Caenorhabditis elegans mrpl-46 Mitochondrial Ribosomal Protein, Large

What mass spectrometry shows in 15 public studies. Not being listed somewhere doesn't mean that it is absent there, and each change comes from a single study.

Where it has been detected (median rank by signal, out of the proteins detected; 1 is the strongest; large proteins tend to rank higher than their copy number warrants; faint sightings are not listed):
young adult; #1400 of 5200 (2 studies, 1300 to 1600)
whole animal; #1400 of 5000 (3 studies, 1200 to 2200)
whole body; #1900 of 5100 (4 studies, 1700 to 2000)
gonad; #1600 of 2700 (1 study)
whole organism; #2200 of 4500 (3 studies, 1800 to 2700)

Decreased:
insoluble protein aggregates from Caenorhabditis elegans; day 6 vs day 0, wild type: 1.7× (n=3)

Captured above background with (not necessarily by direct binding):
anti-GFP immunoprecipitates from Caenorhabditis elegans animals; ENDU-2::EGFP pull-down vs control pull-down: quantified only in ENDU-2 IP (n=2)